== Zdhhc3 Palmitoyltransferase ZDHHC3, Rattus norvegicus ==

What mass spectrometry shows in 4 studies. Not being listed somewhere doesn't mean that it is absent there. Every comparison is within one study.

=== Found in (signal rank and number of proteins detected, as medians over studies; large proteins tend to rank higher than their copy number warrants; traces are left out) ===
  bone marrow mesenchymal stromal cells — no. 5000 of 7300 (1 study)
  INS-1E cells — no. 6300 of 10000 (1 study)

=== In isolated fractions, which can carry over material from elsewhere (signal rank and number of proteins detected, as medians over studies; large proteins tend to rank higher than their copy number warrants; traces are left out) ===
  L6 myoblasts, membranes — no. 1500 of 6200 (1 study)

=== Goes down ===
  rat alveolar macrophage NR8383 cells | iE-DAP (24 h) vs untreated | 1.7x (n=4)

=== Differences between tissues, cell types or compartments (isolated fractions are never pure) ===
  Rattus norvegicus INS-1E cells | membrane fraction vs total lysate | 1.9x higher (n=3)